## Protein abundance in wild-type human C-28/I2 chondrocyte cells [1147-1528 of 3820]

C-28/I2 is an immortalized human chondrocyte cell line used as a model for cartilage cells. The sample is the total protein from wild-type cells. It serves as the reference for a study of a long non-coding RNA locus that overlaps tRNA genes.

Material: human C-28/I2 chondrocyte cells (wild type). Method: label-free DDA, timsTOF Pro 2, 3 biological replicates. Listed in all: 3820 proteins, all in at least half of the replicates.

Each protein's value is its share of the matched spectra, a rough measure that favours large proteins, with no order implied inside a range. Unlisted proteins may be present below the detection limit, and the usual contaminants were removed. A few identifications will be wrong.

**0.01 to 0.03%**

- ABCD3
- ABHD10
- ACAA1
- ACBD3
- ACOT8
- ADD1
- ADPGK
- AFAP1L2
- AK1
- AKR7A2
- ALCAM
- ALDH5A1
- ALDH9A1
- ANLN
- ANP32E
- AP1B1
- AQR
- ARFGAP1
- ARHGEF2
- ARL1
- ARPC1A
- ARPC3
- ARPC4
- ASH2L
- ATAD2
- ATP1B3
- ATP5MG
- ATP6V1E1
- ATXN10
- AXL
- B2M
- BAG3
- BCAT2
- BCCIP
- BLVRA
- BOP1
- BRD3
- BZW1
- CAP2
- CAPG
- CAPZA2
- CAV1
- CBX1
- CD81
- CDK2
- CDK4
- CEBPZ
- CELF1
- CERS2
- CFL2
- CHCHD3
- CHERP
- CHTOP
- CIRBP
- CLASP1
- CMPK1
- CNP
- COL5A2
- COPS2
- CORO1B
- COTL1
- COX6C
- CPSF1
- CPSF3
- CPSF7
- CRAT
- CRIP2
- CRNKL1
- CSRP2
- CSTB
- CSTF1
- CTPS2
- CUL1
- CUL2
- CYFIP1
- DARS2
- DCXR
- DDRGK1
- DDX27
- DDX39A
- DHX16
- DHX36
- DHX38
- DLAT
- DNAAF5
- DNAJB11
- DNAJC7
- DNAJC9
- DPF2
- DPM1
- DRG1
- DYNLL1
- EBNA1BP2
- ECH1
- ECI1
- ECI2
- EEA1
- EED
- EEFSEC
- EFHD2
- EHD2
- EHD4
- EIF3F
- EIF3J
- EIF3K
- EIF4A2
- ELP1
- EMG1
- ENO2
- EPHB2
- ETFB
- EXOSC10
- FAHD1
- FANCD2
- FDPS
- FKBP8
- FLOT1
- FMR1
- G3BP2
- GADD45GIP1
- GCDH
- GFPT2
- GIGYF2
- GLB1
- GLOD4
- GNA11
- GNL3
- GNS
- GPRC5A
- GPS1
- GPT2
- GSN
- GSR
- GSS
- GSTT2/GSTT2B
- GTF3C4
- H1-0
- H2AC4/H2AC25/H2AC6
- HADH
- HAGH
- HDAC1
- HDGFL2
- HIBADH
- HLA-C
- HLTF
- HM13
- HNRNPH2
- HTATSF1
- HUWE1
- IDH1
- IGF2BP3
- IPO9
- JPT2
- KIF20A
- KLC1
- LAMB1
- LBR
- LLGL1
- LSM14A
- LSM14B
- LSS
- LUC7L3
- MACROH2A2
- MAP1B
- MBOAT7
- MCCC2
- MCMBP
- MDC1
- ME2
- MEST
- METAP1
- MRPL39
- MRPS18B
- MRPS22
- MRPS27
- MRPS34
- MT2A
- MTA1
- MTAP
- MTCH2
- MTHFD1L
- MTHFD2
- MYG1
- MYO6
- NAA10
- NAA50
- NAGK
- NAMPT
- NAPA
- NCEH1
- NDUFA10
- NDUFA13
- NDUFS3
- NELFB
- NHERF1
- NHP2
- NIFK
- NIT2
- NNMT
- NPC2
- NPTN
- NQO1
- NT5C2
- NUCB1
- NUP43
- NUTF2
- OCIAD1
- OCIAD2
- OGFR
- OGT
- OSBP
- OSBPL8
- OXCT1
- P3H2
- PABPN1
- PAFAH1B2
- PALLD
- PAPOLA
- PCK2
- PCM1
- PCNP
- PDAP1
- PDCD11
- PDCD6
- PDE12
- PELP1
- PFKM
- PGM1
- PHIP
- PHLDB2
- PIN4
- PLCG1
- PLD3
- PLXNB2
- PNP
- PNPT1
- POGLUT3
- POLA2
- POLR2A
- POP1
- PPA2
- PPP1CB
- PPP6C
- PPT1
- PRC1
- PRIM1
- PRP4K
- PRPF31
- PRPSAP2
- PSMB4
- PTBP3
- PTCD3
- PTGES2
- PTRH2
- PYCR2
- QSOX2
- RAB10
- RAB18
- RAB1B
- RAB21
- RAB5A
- RAB8A
- RABGAP1
- RACGAP1
- RAI14
- RALA
- RBM17
- RBM22
- RBM3
- RBM8A
- RCN3
- REXO2
- RFC3
- RIF1
- RNASEH2A
- RNASEH2B
- RNF114
- RNPS1
- RPL31
- RPL34
- RPS29
- RPS6KA3
- RRM2
- RSU1
- SAP18
- SARNP
- SARS2
- SART3
- SCAF4
- SCD
- SCP2
- SDHB
- SEC16A
- SEC22B
- SEC23IP
- SEC24A
- SEC61A1
- SEC63
- SF3B4
- SIN3A
- SLC1A5
- SLC25A10
- SLC25A6
- SLC2A1
- SLC7A5
- SMARCE1
- SMNDC1
- SNRPE
- SNW1
- SNX3
- SNX6
- SPART
- SRP9
- SRSF10
- SSBP1
- STT3B
- STXBP1
- SUCLA2
- SUGP2
- SUN1
- SUPT6H
- SURF4
- SWAP70
- TAP1
- TBCA
- TBCD
- TBL3
- TBRG4
- TEX10
- TGFB1I1
- TJP1
- TJP2
- TM9SF2
- TM9SF3
- TMCO1
- TMED9
- TMEM214
- TMOD3
- TMX1
- TOR1A
- TOR1AIP1
- TOR1AIP2
- TPP2
- TRMT10C
- TSFM
- TSNAX
- TUBA1A
- TUBA4A
- TUBB3
- TUBB4A
- TUBG1
- TWF1
- TWF2
- TXLNG
- TXNRD2
- UBA6
- UBE2N
- UBQLN2
- UBXN4
- UBXN7
- UFL1
- UGP2
- UPP1
- UQCRB
- UROD
- USP39
- UTP14A
- VBP1
- VPS26A
- VRK1
- WBP11
- WDR82
- XAB2
- XPO7
- YBX3
- YLPM1
- YME1L1
- YTHDF2
- ZC3H15
- ZMPSTE24
- ZNF512B
- ZW10